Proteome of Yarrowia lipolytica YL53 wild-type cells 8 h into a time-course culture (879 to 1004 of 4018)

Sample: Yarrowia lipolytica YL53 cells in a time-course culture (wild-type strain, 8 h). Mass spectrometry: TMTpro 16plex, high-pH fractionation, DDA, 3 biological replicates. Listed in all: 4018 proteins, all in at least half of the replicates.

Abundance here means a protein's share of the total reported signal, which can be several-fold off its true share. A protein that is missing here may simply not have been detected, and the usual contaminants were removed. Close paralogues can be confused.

YALI_CBS10739_A005540.1 (Note:Similar to ERG5 C-22 sterol desaturase ERG5 (Saccharomyces cerevisiae (strain ATCC 204508 / S288c))): 0.032%; YALI_CBS10739_C004710.1 (Note:Similar to ARB_02390 Probable glutamate carboxypeptidase ARB_02390 (Arthroderma benhamiae (strain ATCC MYA-4681 / CBS 112371))): 0.032%; YALI_CBS10739_D002120.1 (Note:Similar to SCS2 Vesicle-associated membrane protein-associated protein SCS2 (Saccharomyces cerevisiae (strain ATCC 204508 / S288c))): 0.032%; YALI_CBS10739_C007600.1 (Note:Similar to SEC16 COPII coat assembly protein SEC16 (Yarrowia lipolytica (strain CLIB 122 / E 150))): 0.032%; YALI_CBS10739_D001010.1 (Note:Similar to ILV1 Threonine dehydratase, mitochondrial (Blastobotrys adeninivorans)): 0.032%; URA5 (Note:Similar to URA5 Orotate phosphoribosyltransferase (Yarrowia lipolytica (strain CLIB 122 / E 150))): 0.032%; YALI_CBS10739_E002690.1 (Note:Similar to LIP1 Lipase 1 (Yarrowia lipolytica (strain CLIB 122 / E 150))): 0.032%; YALI_CBS10739_F004540.1 (Note:Similar to MGM1 Dynamin-like GTPase MGM1, mitochondrial (Chaetomium thermophilum (strain DSM 1495 / CBS 144.50 / IMI 039719))): 0.032%; YALI_CBS10739_D001830.1 (Note:Similar to SPAC17C9.06 SAM50-like protein SPAC17C9.06 (Schizosaccharomyces pombe (strain 972 / ATCC 24843))): 0.031%; YALI_CBS10739_A005440.1 (Note:Protein of unknown function): 0.031%; YALI_CBS10739_A004090.1 (Note:Similar to SRM1 Guanine nucleotide exchange factor SRM1 (Saccharomyces cerevisiae (strain ATCC 204508 / S288c))): 0.031%; YALI_CBS10739_D009590.1 (Note:Similar to SEC7 ADP-ribosylation factor guanine nucleotide-exchange factor SEC7 (Saccharomyces cerevisiae (strain ATCC 204508 / S288c))): 0.031%; YALI_CBS10739_B004450.1 (Note:Similar to SOL1 6-phosphogluconolactonase-like protein 1 (Saccharomyces cerevisiae (strain ATCC 204508 / S288c))): 0.031%; YALI_CBS10739_B001220.1 (Note:Similar to FAHD2A Oxaloacetate tautomerase FAHD2A, mitochondrial (Bos taurus)): 0.031%; YALI_CBS10739_D003320.2 (Note:Similar to ypt-1 GTP-binding protein ypt1 (Neurospora crassa (strain ATCC 24698 / 74-OR23-1A / CBS 708.71 / DSM 1257 / FGSC 987))): 0.031%; YALI_CBS10739_B000170.1 (Note:Similar to MET13 Methylenetetrahydrofolate reductase 2 (Saccharomyces cerevisiae (strain ATCC 204508 / S288c))): 0.031%; YALI_CBS10739_C002330.1 (Note:Similar to OLE1 Acyl-CoA desaturase (Ajellomyces capsulatus)): 0.031%; YALI_CBS10739_D008710.1 (Note:Similar to VPS17 Vacuolar protein sorting-associated protein 17 (Saccharomyces cerevisiae (strain ATCC 204508 / S288c))): 0.031%; YALI_CBS10739_D009500.1 (Note:Similar to snf21 Chromatin structure-remodeling complex subunit snf21 (Schizosaccharomyces pombe (strain 972 / ATCC 24843))): 0.031%; YALI_CBS10739_E006090.1 (Note:Similar to ptcB Protein phosphatase 2C homolog 2 (Aspergillus fumigatus (strain ATCC MYA-4609 / CBS 101355 / FGSC A1100 / Af293))): 0.031%; X325 (Note:Similar to X325 Lytic polysaccharide monooxygenase-like protein X325 (Yarrowia lipolytica (strain CLIB 122 / E 150))): 0.031%; YALI_CBS10739_D003900.1 (Note:Similar to fc-sdr Short-chain dehydrogenase/reductase (Phomopsis amygdali)): 0.031%; YALI_CBS10739_E009360.1 (Note:Similar to ARK1 Actin-regulating kinase 1 (Saccharomyces cerevisiae (strain ATCC 204508 / S288c))): 0.031%; YALI_CBS10739_D007390.1 (Note:Similar to MRPL3 Large ribosomal subunit protein mL44 (Saccharomyces cerevisiae (strain ATCC 204508 / S288c))): 0.031%; YALI_CBS10739_F003800.1 (Note:Similar to cyt-19 ATP-dependent RNA helicase cyt-19, mitochondrial (Neurospora crassa (strain ATCC 24698 / 74-OR23-1A / CBS 708.71 / DSM 1257 / FGSC 987))): 0.031%; YALI_CBS10739_D001760.1 (Note:Similar to INM2 Inositol monophosphatase 2 (Saccharomyces cerevisiae (strain ATCC 204508 / S288c))): 0.031%; YALI_CBS10739_A000110.1 (Note:Similar to RBG1 Ribosome-interacting GTPase 1 (Saccharomyces cerevisiae (strain ATCC 204508 / S288c))): 0.031%.
YALI_CBS10739_B002010.1 (Note:Similar to KES1 Oxysterol-binding protein homolog 4 (Saccharomyces cerevisiae (strain ATCC 204508 / S288c))): 0.031%; YALI_CBS10739_F003570.1 (Note:Similar to hhp1 Casein kinase I homolog hhp1 (Schizosaccharomyces pombe (strain 972 / ATCC 24843))): 0.031%; YALI_CBS10739_C004570.1 (Note:Similar to hhfB Histone H4.2 (Emericella nidulans (strain FGSC A4 / ATCC 38163 / CBS 112.46 / NRRL 194 / M139))): 0.031%; YALI_CBS10739_C002560.1 (Note:Similar to DLD2 D-2-hydroxyglutarate--pyruvate transhydrogenase DLD2 (Saccharomyces cerevisiae (strain ATCC 204508 / S288c))): 0.031%; YALI_CBS10739_E013920.1 (Note:Similar to SKG3 Protein SKG3 (Saccharomyces cerevisiae (strain ATCC 204508 / S288c))): 0.031%; YALI_CBS10739_D002130.1 (Note:Similar to ubxn-1 UBX domain-containing protein 1 (Caenorhabditis elegans)): 0.031%; YALI_CBS10739_B003350.1 (Note:Similar to PFD1 Prefoldin subunit 1 (Saccharomyces cerevisiae (strain ATCC 204508 / S288c))): 0.031%; YALI_CBS10739_D011160.1 (Note:Similar to spn4 Septin homolog spn4 (Schizosaccharomyces pombe (strain 972 / ATCC 24843))): 0.031%; YALI_CBS10739_D004660.1 (Note:Similar to SNOG_04206 ATP-dependent (S)-NAD(P)H-hydrate dehydratase (Phaeosphaeria nodorum (strain SN15 / ATCC MYA-4574 / FGSC 10173))): 0.031%; YALI_CBS10739_E017430.1 (Note:Similar to VPH1 V-type proton ATPase subunit a, vacuolar isoform (Saccharomyces cerevisiae (strain ATCC 204508 / S288c))): 0.031%; YALI_CBS10739_A005470.1 (Note:Similar to TOS1 Probable circularly permuted 1,3-beta-glucanase TOS1 (Saccharomyces cerevisiae (strain ATCC 204508 / S288c))): 0.031%; RKI1 (Note:Similar to RKI1 Ribose-5-phosphate isomerase (Yarrowia lipolytica (strain CLIB 122 / E 150))): 0.031%; YALI_CBS10739_F003000.2 (Note:Similar to SMT3 Ubiquitin-like protein SMT3 (Saccharomyces cerevisiae (strain ATCC 204508 / S288c))): 0.031%; YALI_CBS10739_D004890.1 (Note:Similar to ATP17 ATP synthase subunit f, mitochondrial (Yarrowia lipolytica (strain CLIB 122 / E 150))): 0.031%; YALI_CBS10739_F008810.1 (Note:Similar to PBRM1 Protein polybromo-1 (Gallus gallus)): 0.031%; YALI_CBS10739_E013930.1 (Note:Protein of unknown function): 0.031%; YALI_CBS10739_E003330.1 (Note:Similar to EO 2-methylene-furan-3-one reductase (Solanum lycopersicum)): 0.031%; YALI_CBS10739_B004040.1 (Note:Similar to DDB_G0274527 Zinc-regulated GTPase metalloprotein activator 1 (Dictyostelium discoideum)): 0.031%; RPL44 (Note:Similar to RPL44 Large ribosomal subunit protein eL42 (Yarrowia lipolytica (strain CLIB 122 / E 150))): 0.031%; YALI_CBS10739_B003530.1 (Note:Similar to GUK1 Guanylate kinase (Saccharomyces cerevisiae (strain ATCC 204508 / S288c))): 0.03%; YALI_CBS10739_D003520.1 (Note:Protein of unknown function): 0.03%; YALI_CBS10739_B001570.1 (Note:Similar to YPL225W Protein PBDC1 homolog (Saccharomyces cerevisiae (strain ATCC 204508 / S288c))): 0.03%; YALI_CBS10739_D010810.2 (Note:Similar to SIN3 Transcriptional regulatory protein SIN3 (Saccharomyces cerevisiae (strain ATCC 204508 / S288c))): 0.03%; YALI_CBS10739_B004990.1 (Note:Similar to YDL086W Putative carboxymethylenebutenolidase (Saccharomyces cerevisiae (strain ATCC 204508 / S288c))): 0.03%; YALI_CBS10739_D006030.1 (Note:Similar to SPAC4H3.09 Putative acyl carrier protein, mitochondrial (Schizosaccharomyces pombe (strain 972 / ATCC 24843))): 0.03%; YALI_CBS10739_E015050.1 (Note:Similar to YKL033W-A Probable pseudouridine-5'-phosphatase YKL033W-A (Saccharomyces cerevisiae (strain ATCC 204508 / S288c))): 0.03%; YALI_CBS10739_F004580.1 (Note:Similar to SPCP1E11.10 Ankyrin repeat-containing protein P1E11.10 (Schizosaccharomyces pombe (strain 972 / ATCC 24843))): 0.03%.
YALI_CBS10739_E005850.1 (Note:Similar to MRPS18 Small ribosomal subunit protein uS11m (Saccharomyces cerevisiae (strain ATCC 204508 / S288c))): 0.03%; YALI_CBS10739_B006360.1 (Note:Similar to SEC17 Vesicular-fusion protein SEC17 (Komagataella phaffii (strain GS115 / ATCC 20864))): 0.03%; YALI_CBS10739_E001670.1 (Note:Similar to GCN20 Protein GCN20 (Saccharomyces cerevisiae (strain ATCC 204508 / S288c))): 0.03%; YALI_CBS10739_C002990.1 (Note:Similar to SUI1 Eukaryotic translation initiation factor eIF-1 (Saccharomyces cerevisiae (strain ATCC 204508 / S288c))): 0.03%; YALI_CBS10739_F002320.1 (Note:Similar to SNX3 Sorting nexin-3 (Yarrowia lipolytica (strain CLIB 122 / E 150))): 0.03%; YALI_CBS10739_E002140.1 (Note:Similar to PHB1 Prohibitin-1 (Colletotrichum higginsianum (strain IMI 349063))): 0.03%; YALI_CBS10739_F004190.1 (Note:Similar to pkcA Protein kinase C (Aspergillus fumigatus (strain ATCC MYA-4609 / CBS 101355 / FGSC A1100 / Af293))): 0.03%; YALI_CBS10739_B000080.1 (Note:Similar to SPBC1709.19c NifU-like protein C1709.19c (Schizosaccharomyces pombe (strain 972 / ATCC 24843))): 0.03%; YALI_CBS10739_D004380.1 (Note:Protein of unknown function): 0.03%; YALI_CBS10739_D005050.1 (Note:Similar to LYRM4 LYR motif-containing protein 4 (Bos taurus)): 0.03%; YALI_CBS10739_C011510.1 (Note:Similar to hmgX L-tyrosine degradation gene cluster protein hmgX (Aspergillus fumigatus (strain ATCC MYA-4609 / CBS 101355 / FGSC A1100 / Af293))): 0.03%; YALI_CBS10739_D006600.1 (Note:Similar to rhp23 UV excision repair protein rhp23 (Schizosaccharomyces pombe (strain 972 / ATCC 24843))): 0.03%; YALI_CBS10739_D010360.1 (Note:Similar to morA 4-methyl-2-oxopentanoate reductase A (Aspergillus oryzae (strain ATCC 42149 / RIB 40))): 0.03%; YALI_CBS10739_C006730.1 (Note:Similar to NOP2 25S rRNA (cytosine(2870)-C(5))-methyltransferase (Saccharomyces cerevisiae (strain ATCC 204508 / S288c))): 0.03%; YALI_CBS10739_F001410.1 (Note:Similar to RPC53 DNA-directed RNA polymerase III subunit RPC4 (Saccharomyces cerevisiae (strain ATCC 204508 / S288c))): 0.03%; INT6 (Note:Similar to INT6 Eukaryotic translation initiation factor 3 subunit E (Yarrowia lipolytica (strain CLIB 122 / E 150))): 0.03%; YALI_CBS10739_E010350.1 (Note:Similar to YCF1 Metal resistance protein YCF1 (Saccharomyces cerevisiae (strain ATCC 204508 / S288c))): 0.03%; YALI_CBS10739_D005230.1 (Note:Similar to Hao1 2-Hydroxyacid oxidase 1 (Rattus norvegicus)): 0.03%; BNA5 (Note:Similar to BNA5 Kynureninase (Yarrowia lipolytica (strain CLIB 122 / E 150))): 0.029%; YALI_CBS10739_D003700.1 (Note:Similar to rpn6 Probable 26S proteasome regulatory subunit rpn6 (Schizosaccharomyces pombe (strain 972 / ATCC 24843))): 0.029%; YALI_CBS10739_E005220.1 (Note:Similar to Zng1 Zinc-regulated GTPase metalloprotein activator 1 (Rattus norvegicus)): 0.029%; YALI_CBS10739_F003980.1 (Note:Similar to uaZ Uricase (Aspergillus flavus)): 0.029%; YALI_CBS10739_C000760.1 (Note:Similar to HEM12 Uroporphyrinogen decarboxylase (Saccharomyces cerevisiae (strain ATCC 204508 / S288c))): 0.029%; YALI_CBS10739_B002370.1 (Note:Similar to gpt1 UDP-glucose:glycoprotein glucosyltransferase (Schizosaccharomyces pombe (strain 972 / ATCC 24843))): 0.029%; YALI_CBS10739_E016140.1 (Note:Similar to AN1769 3'(2'),5'-bisphosphate nucleotidase (Emericella nidulans (strain FGSC A4 / ATCC 38163 / CBS 112.46 / NRRL 194 / M139))): 0.029%; YALI_CBS10739_F005700.1 (Note:Similar to THR1 Homoserine kinase (Saccharomyces cerevisiae (strain ATCC 204508 / S288c))): 0.029%; SEC24 (Note:Similar to SEC24 Protein transport protein SEC24 (Yarrowia lipolytica (strain CLIB 122 / E 150))): 0.029%.
YALI_CBS10739_F000690.1 (Note:Similar to notP' Short chain dehydrogenases/reductase notP' (Aspergillus versicolor)): 0.029%; YALI_CBS10739_C002240.1 (Note:Similar to SPBC1703.13c Probable mitochondrial phosphate carrier protein (Schizosaccharomyces pombe (strain 972 / ATCC 24843))): 0.029%; YALI_CBS10739_D007490.1 (Note:Similar to ATG26 Sterol 3-beta-glucosyltransferase (Yarrowia lipolytica (strain CLIB 122 / E 150))): 0.029%; YALI_CBS10739_B004430.1 (Note:Similar to ARB_05732-2 Cysteine desulfurase, mitochondrial (Arthroderma benhamiae (strain ATCC MYA-4681 / CBS 112371))): 0.029%; YALI_CBS10739_E015240.1 (Note:Protein of unknown function): 0.029%; PAM16 (Note:Similar to PAM16 Mitochondrial import inner membrane translocase subunit TIM16 (Yarrowia lipolytica (strain CLIB 122 / E 150))): 0.029%; YALI_CBS10739_D008970.1 (Note:Similar to ATP16 ATP synthase subunit delta, mitochondrial (Yarrowia lipolytica (strain CLIB 122 / E 150))): 0.029%; YALI_CBS10739_C001550.1 (Note:Protein of unknown function): 0.029%; YALI_CBS10739_F001980.1 (Note:Protein of unknown function): 0.029%; YALI_CBS10739_D005110.1 (Note:Similar to GRP2 Putative NADPH-dependent methylglyoxal reductase GRP2 (Candida albicans (strain SC5314 / ATCC MYA-2876))): 0.029%; YALI_CBS10739_E012340.1 (Note:Similar to gcs1 Glutamate--cysteine ligase (Schizosaccharomyces pombe (strain 972 / ATCC 24843))): 0.029%; YALI_CBS10739_D010390.1 (Note:Similar to ssr3 SWI/SNF and RSC complexes subunit ssr3 (Schizosaccharomyces pombe (strain 972 / ATCC 24843))): 0.029%; YALI_CBS10739_F009640.1 (Note:Similar to YBR056W Uncharacterized glycosyl hydrolase YBR056W (Saccharomyces cerevisiae (strain ATCC 204508 / S288c))): 0.029%; MCA1 (Note:Similar to MCA1 Metacaspase-1 (Yarrowia lipolytica (strain CLIB 122 / E 150))): 0.029%; YALI_CBS10739_C000240.1 (Note:Similar to UBC13 Ubiquitin-conjugating enzyme E2 13 (Saccharomyces cerevisiae (strain ATCC 204508 / S288c))): 0.029%; YALI_CBS10739_B003240.1 (Note:Protein of unknown function): 0.029%; YALI_CBS10739_B000460.1 (Note:Similar to SPT6 Transcription elongation factor SPT6 (Debaryomyces hansenii (strain ATCC 36239 / CBS 767 / BCRC 21394 / JCM 1990 / NBRC 0083 / IGC 2968))): 0.029%; YALI_CBS10739_B003550.1 (Note:Similar to MRPL28 Large ribosomal subunit protein mL40 (Saccharomyces cerevisiae (strain ATCC 204508 / S288c))): 0.029%; MRPS9 (Note:Similar to MRPS9 Small ribosomal subunit protein uS9m (Yarrowia lipolytica (strain CLIB 122 / E 150))): 0.029%; YALI_CBS10739_C010130.1 (Note:Similar to SFM1 Protein arginine N-methyltransferase SFM1 (Saccharomyces cerevisiae (strain ATCC 204508 / S288c))): 0.029%; YALI_CBS10739_C011290.1 (Note:Similar to APL4 AP-1 complex subunit gamma-1 (Mycosarcoma maydis)): 0.029%; YALI_CBS10739_D002850.1 (Note:Similar to GRP2 Putative NADPH-dependent methylglyoxal reductase GRP2 (Candida albicans (strain SC5314 / ATCC MYA-2876))): 0.029%; YALI_CBS10739_E002510.1 (Note:Similar to NDB3 External alternative NAD(P)H-ubiquinone oxidoreductase B3, mitochondrial (Arabidopsis thaliana)): 0.029%; TIM11 (Note:Similar to TIM11 ATP synthase subunit e, mitochondrial (Yarrowia lipolytica (strain CLIB 122 / E 150))): 0.029%; YALI_CBS10739_B005480.1 (Note:Similar to YALI0C21890g Eukaryotic translation initiation factor 3 subunit M (Yarrowia lipolytica (strain CLIB 122 / E 150))): 0.029%; YALI_CBS10739_F000750.1 (Note:Similar to kap104 Importin subunit beta-2 (Schizosaccharomyces pombe (strain 972 / ATCC 24843))): 0.029%; YALI_CBS10739_F004380.1 (Note:Similar to DAO1 D-amino-acid oxidase (Candida boidinii)): 0.029%.
CAP2 (Note:Similar to CAP2 F-actin-capping protein subunit beta (Yarrowia lipolytica (strain CLIB 122 / E 150))): 0.029%; YALI_CBS10739_E010970.1 (Note:Similar to gtb1 Glucosidase 2 subunit beta (Schizosaccharomyces pombe (strain 972 / ATCC 24843))): 0.028%; YALI_CBS10739_D005860.1 (Note:Similar to edc3 Enhancer of mRNA-decapping protein 3 (Schizosaccharomyces pombe (strain 972 / ATCC 24843))): 0.028%; YALI_CBS10739_F005190.1 (Note:Similar to nat1 N-terminal acetyltransferase A complex subunit nat1 (Schizosaccharomyces pombe (strain 972 / ATCC 24843))): 0.028%; YALI_CBS10739_D001490.1: 0.028%; YALI_CBS10739_F006790.1 (Note:Similar to VMA6 V-type proton ATPase subunit d (Saccharomyces cerevisiae (strain ATCC 204508 / S288c))): 0.028%; YALI_CBS10739_D004590.1 (Note:Similar to lub1 Ubiquitin homeostasis protein lub1 (Schizosaccharomyces pombe (strain 972 / ATCC 24843))): 0.028%; HTA1 (Note:Similar to HTA1 Histone H2A (Yarrowia lipolytica (strain CLIB 122 / E 150))): 0.028%; YALI_CBS10739_A006100.1 (Note:Similar to Hsd17b11 Estradiol 17-beta-dehydrogenase 11 (Mus musculus)): 0.028%; YALI_CBS10739_E007160.1 (Note:Similar to ARO7 Chorismate mutase (Pichia angusta)): 0.028%; YALI_CBS10739_F005920.1 (Note:Similar to cys-17 Cysteine synthase 1 (Neurospora crassa (strain ATCC 24698 / 74-OR23-1A / CBS 708.71 / DSM 1257 / FGSC 987))): 0.028%; YALI_CBS10739_E016800.1 (Note:Protein of unknown function): 0.028%; YALI_CBS10739_D002910.1 (Note:Protein of unknown function): 0.028%; YALI_CBS10739_E010860.1 (Note:Similar to cki2 Casein kinase I homolog 2 (Schizosaccharomyces pombe (strain 972 / ATCC 24843))): 0.028%; YALI_CBS10739_C007490.1 (Note:Similar to ucp7 UBA domain-containing protein 7 (Schizosaccharomyces pombe (strain 972 / ATCC 24843))): 0.028%; YALI_CBS10739_F006310.1 (Note:Similar to SPAC6G10.09 Probable mannosyl-oligosaccharide glucosidase (Schizosaccharomyces pombe (strain 972 / ATCC 24843))): 0.028%; YALI_CBS10739_D000150.1 (Note:Similar to wos2 Protein wos2 (Schizosaccharomyces pombe (strain 972 / ATCC 24843))): 0.028%; YALI_CBS10739_F007990.1 (Note:Similar to SEC26 Coatomer subunit beta (Saccharomyces cerevisiae (strain ATCC 204508 / S288c))): 0.028%.